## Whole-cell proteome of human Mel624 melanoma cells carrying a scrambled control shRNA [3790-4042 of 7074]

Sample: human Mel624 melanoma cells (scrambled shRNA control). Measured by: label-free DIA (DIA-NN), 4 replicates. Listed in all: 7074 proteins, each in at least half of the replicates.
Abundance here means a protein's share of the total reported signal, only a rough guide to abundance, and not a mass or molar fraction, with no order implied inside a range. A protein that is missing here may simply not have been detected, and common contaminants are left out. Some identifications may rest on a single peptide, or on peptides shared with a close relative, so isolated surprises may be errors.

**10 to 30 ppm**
- ABCB1/ABCB4 (ATP-dependent translocase ABCB1) [P08183]
- ABHD6 (Monoacylglycerol lipase ABHD6) [Q9BV23]
- ACACA (Acetyl-CoA carboxylase 1) [Q13085]
- ACAP2 (Arf-GAP with coiled-coil, ANK repeat and PH domain-containing protein 2) [Q15057]
- ACYP1 (Acylphosphatase-1) [P07311]
- ALG3 (Dol-P-Man:Man(5)GlcNAc(2)-PP-Dol alpha-1,3-mannosyltransferase) [Q92685]
- ALKBH5 (RNA demethylase ALKBH5) [Q6P6C2]
- ALKBH7 (Alpha-ketoglutarate-dependent dioxygenase alkB homolog 7, mitochondrial) [Q9BT30]
- ANKRD46 (Ankyrin repeat domain-containing protein 46) [Q86W74]
- ANKRD52 (Serine/threonine-protein phosphatase 6 regulatory ankyrin repeat subunit C) [Q8NB46]
- AP1S1 (AP-1 complex subunit sigma-1A) [P61966]
- AP1S2 (AP-1 complex subunit sigma-2) [P56377]
- ARAP1 (Arf-GAP with Rho-GAP domain, ANK repeat and PH domain-containing protein 1) [Q96P48]
- ARHGAP18 (Rho GTPase-activating protein 18) [Q8N392]
- ARHGEF11 (Rho guanine nucleotide exchange factor 11) [O15085]
- ARID3A (AT-rich interactive domain-containing protein 3A) [Q99856]
- ARRB1 (Beta-arrestin-1) [P49407]
- ASNS (Asparagine synthetase [glutamine-hydrolyzing]) [P08243]
- ATAD5 (ATPase family AAA domain-containing protein 5) [Q96QE3]
- ATXN10 (Ataxin-10) [Q9UBB4]
- B4GAT1 (Beta-1,4-glucuronyltransferase 1) [O43505]
- BCKDHB (2-oxoisovalerate dehydrogenase subunit beta, mitochondrial) [P21953]
- BCS1L (Mitochondrial chaperone BCS1) [Q9Y276]
- BRD7 (Bromodomain-containing protein 7) [Q9NPI1]
- C12orf57 (Protein C10) [Q99622]
- CARD19 (Caspase recruitment domain-containing protein 19) [Q96LW7]
- CAVIN3 (Caveolae-associated protein 3) [Q969G5]
- CBR4 (3-oxoacyl-[acyl-carrier-protein] reductase) [Q8N4T8]
- CCDC127 (Coiled-coil domain-containing protein 127) [Q96BQ5]
- CCDC43 (Coiled-coil domain-containing protein 43) [Q96MW1]
- CCDC88A (Girdin) [Q3V6T2]
- CCDC93 (Coiled-coil domain-containing protein 93) [Q567U6]
- CCDC9B (Coiled-coil domain-containing protein 9B) [Q6ZUT6]
- CCNL1 (Cyclin-L1) [Q9UK58]
- CD109 (CD109 antigen) [Q6YHK3]
- CDK5RAP2 (CDK5 regulatory subunit-associated protein 2) [Q96SN8]
- CEP131 (Centrosomal protein of 131 kDa) [Q9UPN4]
- CEP152 (Centrosomal protein of 152 kDa) [O94986]
- CETN2 (Centrin-2) [P41208]
- CFDP1 (Craniofacial development protein 1) [Q9UEE9]
- CIAO1 (Probable cytosolic iron-sulfur protein assembly protein CIAO1) [O76071]
- CLPTM1L (Lipid scramblase CLPTM1L) [Q96KA5]
- CNOT2 (CCR4-NOT transcription complex subunit 2) [Q9NZN8]
- COL4A1 (Collagen alpha-1(IV) chain) [P02462]
- COMTD1 (Catechol O-methyltransferase domain-containing protein 1) [Q86VU5]
- COPS7A (COP9 signalosome complex subunit 7a) [Q9UBW8]
- CPQ (Carboxypeptidase Q) [Q9Y646]
- CSNK1G1/CSNK1G3 (Casein kinase I isoform gamma-1) [Q9HCP0]
- CTHRC1 (Collagen triple helix repeat-containing protein 1) [Q96CG8]
- CTSS (Cathepsin S) [P25774]
- CWC22 (Pre-mRNA-splicing factor CWC22 homolog) [Q9HCG8]
- CYGB (Cytoglobin) [Q8WWM9]
- CYSTM1 (Cysteine-rich and transmembrane domain-containing protein 1) [Q9H1C7]
- DAAM2 (Disheveled-associated activator of morphogenesis 2) [Q86T65]
- DAGLB (Diacylglycerol lipase-beta) [Q8NCG7]
- DCAF7 (DDB1- and CUL4-associated factor 7) [P61962]
- DDI2 (Protein DDI1 homolog 2) [Q5TDH0]
- DDX55 (ATP-dependent RNA helicase DDX55) [Q8NHQ9]
- DGAT1 (Diacylglycerol O-acyltransferase 1) [O75907]
- DGCR8 (Microprocessor complex subunit DGCR8) [Q8WYQ5]
- DHTKD1 (2-oxoadipate dehydrogenase complex component E1) [Q96HY7]
- DNAJC2 (DnaJ homolog subfamily C member 2) [Q99543]
- DNPEP (Aspartyl aminopeptidase) [Q9ULA0]
- DOCK9 (Dedicator of cytokinesis protein 9) [Q9BZ29]
- DSG2 (Desmoglein-2) [Q14126]
- DUSP3 (Dual specificity protein phosphatase 3) [P51452]
- ECHDC3 (Enoyl-CoA hydratase domain-containing protein 3, mitochondrial) [Q96DC8]
- EDC3 (Enhancer of mRNA-decapping protein 3) [Q96F86]
- EED (Polycomb protein EED) [O75530]
- EEF1E1 (Eukaryotic translation elongation factor 1 epsilon-1) [O43324]
- EHBP1 (EH domain-binding protein 1) [Q8NDI1]
- EIF1AD (Probable RNA-binding protein EIF1AD) [Q8N9N8]
- EIF2B2 (Translation initiation factor eIF2B subunit beta) [P49770]
- EMC9 (ER membrane protein complex subunit 9) [Q9Y3B6]
- EML3 (Echinoderm microtubule-associated protein-like 3) [Q32P44]
- ENSA (Alpha-endosulfine) [O43768]
- EP400 (E1A-binding protein p400) [Q96L91]
- EVA1A (Protein eva-1 homolog A) [Q9H8M9]
- EXOC5 (Exocyst complex component 5) [O00471]
- EXOC7 (Exocyst complex component 7) [Q9UPT5]
- FAF1 (FAS-associated factor 1) [Q9UNN5]
- FAM234A (Protein FAM234A) [Q9H0X4]
- FAM83H (Protein FAM83H) [Q6ZRV2]
- FAM91A1 (Protein FAM91A1) [Q658Y4]
- FANCD2 (Fanconi anemia group D2 protein) [Q9BXW9]
- FARP2 (FERM, ARHGEF and pleckstrin domain-containing protein 2) [O94887]
- FRMD5 (FERM domain-containing protein 5) [Q7Z6J6]
- FRMD8 (FERM domain-containing protein 8) [Q9BZ67]
- G6PC3 (Glucose-6-phosphatase 3) [Q9BUM1]
- GALK1 (Galactokinase) [P51570]
- GCLM (Glutamate--cysteine ligase regulatory subunit) [P48507]
- GFER (FAD-linked sulfhydryl oxidase ALR) [P55789]
- GGA3/GGA2/GGA1 (ADP-ribosylation factor-binding protein GGA3) [Q9NZ52]
- GNG2 (Guanine nucleotide-binding protein G(I)/G(S)/G(O) subunit gamma-2) [P59768]
- GOLGA3 (Golgin subfamily A member 3) [Q08378]
- GOLGA5 (Golgin subfamily A member 5) [Q8TBA6]
- GOLT1B (Vesicle transport protein GOT1B) [Q9Y3E0]
- GON4L (GON-4-like protein) [Q3T8J9]
- GPD1L (Glycerol-3-phosphate dehydrogenase 1-like protein) [Q8N335]
- GPHN (Gephyrin) [Q9NQX3]
- GPR158 (Metabotropic glycine receptor) [Q5T848]
- GTPBP1 (GTP-binding protein 1) [O00178]
- GTPBP6 (Putative GTP-binding protein 6) [O43824]
- GYPC (Glycophorin-C) [P04921]
- HDHD3 (Haloacid dehalogenase-like hydrolase domain-containing protein 3) [Q9BSH5]
- HERPUD1 (Homocysteine-responsive endoplasmic reticulum-resident ubiquitin-like domain member 1 protein) [Q15011]
- HERPUD2 (Homocysteine-responsive endoplasmic reticulum-resident ubiquitin-like domain member 2 protein) [Q9BSE4]
- HJURP (Holliday junction recognition protein) [Q8NCD3]
- HLTF (Helicase-like transcription factor) [Q14527]
- IAH1 (Isoamyl acetate-hydrolyzing esterase 1 homolog) [Q2TAA2]
- INO80 (Chromatin-remodeling ATPase INO80) [Q9ULG1]
- IPO9 (Importin-9) [Q96P70]
- IRS2 (Insulin receptor substrate 2) [Q9Y4H2]
- ITGB3 (Integrin beta-3) [P05106]
- JMJD6 (Bifunctional arginine demethylase and lysyl-hydroxylase JMJD6) [Q6NYC1]
- KAT5 (Histone acetyltransferase KAT5) [Q92993]
- KAT6B/DPF2/KAT6A (Histone acetyltransferase KAT6B) [Q8WYB5]
- KLC1 (Kinesin light chain 1) [Q07866]
- LGMN (Legumain) [Q99538]
- LONP2 (Lon protease homolog 2, peroxisomal) [Q86WA8]
- LPCAT4 (Lysophospholipid acyltransferase LPCAT4) [Q643R3]
- LRCH3 (DISP complex protein LRCH3) [Q96II8]
- LRRC40 (Leucine-rich repeat-containing protein 40) [Q9H9A6]
- MACO1 (Macoilin) [Q8N5G2]
- MAGEB1 (Melanoma-associated antigen B1) [P43366]
- MAP4K3 (Mitogen-activated protein kinase kinase kinase kinase 3) [Q8IVH8]
- MAPT (Microtubule-associated protein tau) [P10636]
- MARCHF5 (E3 ubiquitin-protein ligase MARCHF5) [Q9NX47]
- MBD1 (Methyl-CpG-binding domain protein 1) [Q9UIS9]
- MCMBP (Mini-chromosome maintenance complex-binding protein) [Q9BTE3]
- MED10 (Mediator of RNA polymerase II transcription subunit 10) [Q9BTT4]
- MED16 (Mediator of RNA polymerase II transcription subunit 16) [Q9Y2X0]
- METTL13 (eEF1A lysine and N-terminal methyltransferase) [Q8N6R0]
- MOB1B/MOB1A (MOB kinase activator 1B) [Q7L9L4]
- MOCOS (Molybdenum cofactor sulfurase) [Q96EN8]
- MORC3 (MORC family CW-type zinc finger protein 3) [Q14149]
- MPI (Mannose-6-phosphate isomerase) [P34949]
- MPZL1 (Myelin protein zero-like protein 1) [O95297]
- MRPL33 (Large ribosomal subunit protein bL33m) [O75394]
- MSH6 (DNA mismatch repair protein Msh6) [P52701]
- MTX3 (Metaxin-3) [Q5HYI7]
- MYO10 (Unconventional myosin-X) [Q9HD67]
- NAA50 (N-alpha-acetyltransferase 50) [Q9GZZ1]
- NAB2 (NGFI-A-binding protein 2) [Q15742]
- NCAPD3 (Condensin-2 complex subunit D3) [P42695]
- NCOA6 (Nuclear receptor coactivator 6) [Q14686]
- NCOR2 (Nuclear receptor corepressor 2) [Q9Y618]
- NLN (Neurolysin, mitochondrial) [Q9BYT8]
- NPC1 (NPC intracellular cholesterol transporter 1) [O15118]
- NSMCE2 (E3 SUMO-protein ligase NSE2) [Q96MF7]
- NTHL1 (Endonuclease III-like protein 1) [P78549]
- NUDT16L1 (Tudor-interacting repair regulator protein) [Q9BRJ7]
- NVL (Nuclear valosin-containing protein-like) [O15381]
- PANK4 (4'-phosphopantetheine phosphatase) [Q9NVE7]
- PAPPA2 (Pappalysin-2) [Q9BXP8]
- PCYT2 (Ethanolamine-phosphate cytidylyltransferase) [Q99447]
- PDLIM3 (PDZ and LIM domain protein 3) [Q53GG5]
- PEX1 (Peroxisomal ATPase PEX1) [O43933]
- PEX11B (Peroxisomal membrane protein 11B) [O96011]
- PEX16 (Peroxisomal membrane protein PEX16) [Q9Y5Y5]
- PHC3 (Polyhomeotic-like protein 3) [Q8NDX5]
- PHF12 (PHD finger protein 12) [Q96QT6]
- PIGK (GPI-anchor transamidase) [Q92643]
- PIK3R4 (Phosphoinositide 3-kinase regulatory subunit 4) [Q99570]
- POLD3 (DNA polymerase delta subunit 3) [Q15054]
- POLR1H (DNA-directed RNA polymerase I subunit RPA12) [Q9P1U0]
- PRCC (Proline-rich protein PRCC) [Q92733]
- PRPS1 (Ribose-phosphate pyrophosphokinase 1) [P60891]
- PRR11 (Proline-rich protein 11) [Q96HE9]
- PRR30 (Proline-rich protein 30) [Q53SZ7]
- PSRC1 (Proline/serine-rich coiled-coil protein 1) [Q6PGN9]
- PTCD1 (Pentatricopeptide repeat-containing protein 1, mitochondrial) [O75127]
- PTGR1 (Prostaglandin reductase 1) [Q14914]
- PVR (Poliovirus receptor) [P15151]
- PWWP2A (PWWP domain-containing protein 2A) [Q96N64]
- RAB4B (Ras-related protein Rab-4B) [P61018]
- RABAC1 (Prenylated Rab acceptor protein 1) [Q9UI14]
- RABEP2 (Rab GTPase-binding effector protein 2) [Q9H5N1]
- RBM33 (RNA-binding protein 33) [Q96EV2]
- RFTN1 (Raftlin) [Q14699]
- RIPK1 (Receptor-interacting serine/threonine-protein kinase 1) [Q13546]
- RLF (Zinc finger protein Rlf) [Q13129]
- RNF20 (E3 ubiquitin-protein ligase BRE1A) [Q5VTR2]
- ROCK2 (Rho-associated protein kinase 2) [O75116]
- RPP38 (Ribonuclease P protein subunit p38) [P78345]
- RTF1 (RNA polymerase-associated protein RTF1 homolog) [Q92541]
- RUFY3/RUFY2/RUFY1 (Protein RUFY3) [Q7L099]
- SEC24A (Protein transport protein Sec24A) [O95486]
- SELENOF (Selenoprotein F) [O60613]
- SELENOS (Selenoprotein S) [Q9BQE4]
- SH3BGRL (Adapter SH3BGRL) [O75368]
- SH3GLB1 (Endophilin-B1) [Q9Y371]
- SHC1 (SHC-transforming protein 1) [P29353]
- SIPA1L3 (Signal-induced proliferation-associated 1-like protein 3) [O60292]
- SIRT5 (NAD-dependent protein deacylase sirtuin-5, mitochondrial) [Q9NXA8]
- SKIC3 (Superkiller complex protein 3) [Q6PGP7]
- SLC15A4 (Solute carrier family 15 member 4) [Q8N697]
- SLC25A25 (Mitochondrial adenyl nucleotide antiporter SLC25A25) [Q6KCM7]
- SMARCA1 (SWI/SNF-related matrix-associated actin-dependent regulator of chromatin subfamily A member 1) [P28370]
- SNX18 (Sorting nexin-18) [Q96RF0]
- SNX4 (Sorting nexin-4) [O95219]
- SOAT1 (Sterol O-acyltransferase 1) [P35610]
- SPG7 (Mitochondrial inner membrane m-AAA protease component paraplegin) [Q9UQ90]
- SRD5A3 (Polyprenal reductase) [Q9H8P0]
- SRM (Spermidine synthase) [P19623]
- ST7 (Suppressor of tumorigenicity 7 protein) [Q9NRC1]
- STAM2 (Signal transducing adapter molecule 2) [O75886]
- STARD7 (StAR-related lipid transfer protein 7, mitochondrial) [Q9NQZ5]
- STAT3 (Signal transducer and activator of transcription 3) [P40763]
- STK26/STK24 (Serine/threonine-protein kinase 26) [Q9P289]
- STK4 (Serine/threonine-protein kinase 4) [Q13043]
- SUPT4H1 (Transcription elongation factor SPT4) [P63272]
- SUPT7L (STAGA complex 65 subunit gamma) [O94864]
- SYNE1 (Nesprin-1) [Q8NF91]
- TAF1 (Transcription initiation factor TFIID subunit 1) [P21675]
- TAF12 (Transcription initiation factor TFIID subunit 12) [Q16514]
- TASOR2 (Protein TASOR 2) [Q5VWN6]
- TDRD3 (Tudor domain-containing protein 3) [Q9H7E2]
- TENM1 (Teneurin-1) [Q9UKZ4]
- TEX30 (Testis-expressed protein 30) [Q5JUR7]
- THBS1/THBS2 (Thrombospondin-1) [P07996]
- TIMM17B (Mitochondrial import inner membrane translocase subunit Tim17-B) [O60830]
- TM9SF1 (Transmembrane 9 superfamily member 1) [O15321]
- TMEM115 (Transmembrane protein 115) [Q12893]
- TMUB1 (Transmembrane and ubiquitin-like domain-containing protein 1) [Q9BVT8]
- TNIK (TRAF2 and NCK-interacting protein kinase) [Q9UKE5]
- TNKS1BP1 (182 kDa tankyrase-1-binding protein) [Q9C0C2]
- TNRC6B (Trinucleotide repeat-containing gene 6B protein) [Q9UPQ9]
- TOMM34 (Mitochondrial import receptor subunit TOM34) [Q15785]
- TOMM6 (Mitochondrial import receptor subunit TOM6 homolog) [Q96B49]
- TOR1A (Torsin-1A) [O14656]
- TRB (M1-specific T cell receptor beta chain) [P0DSE2]
- TRMT6 (tRNA (adenine(58)-N(1))-methyltransferase non-catalytic subunit TRM6) [Q9UJA5]
- TRMT61B (tRNA (adenine(58)-N(1))-methyltransferase, mitochondrial) [Q9BVS5]
- TUSC2 (Tumor suppressor candidate 2) [O75896]
- TXN2 (Thioredoxin, mitochondrial) [Q99757]
- UBE4A (Ubiquitin conjugation factor E4 A) [Q14139]
- UHRF2 (E3 ubiquitin-protein ligase UHRF2) [Q96PU4]
- USP19 (Ubiquitin carboxyl-terminal hydrolase 19) [O94966]
- UTP23 (rRNA-processing protein UTP23 homolog) [Q9BRU9]
- VPS28 (Vacuolar protein sorting-associated protein 28 homolog) [Q9UK41]
- VPS36 (Vacuolar protein-sorting-associated protein 36) [Q86VN1]
- VPS72 (Vacuolar protein sorting-associated protein 72 homolog) [Q15906]
- WDR26 (WD repeat-containing protein 26) [Q9H7D7]
- WDR81 (WD repeat-containing protein 81) [Q562E7]
- WLS (Protein wntless homolog) [Q5T9L3]
- XPO7 (Exportin-7) [Q9UIA9]
- YPEL5 (Protein yippee-like 5) [P62699]
- ZFYVE19 (Abscission/NoCut checkpoint regulator) [Q96K21]
- ZNF280C (Zinc finger protein 280C) [Q8ND82]
- ZNF318 (Zinc finger protein 318) [Q5VUA4]
- ZNF512B (Zinc finger protein 512B) [Q96KM6]
- ZNHIT2 (Zinc finger HIT domain-containing protein 2) [Q9UHR6]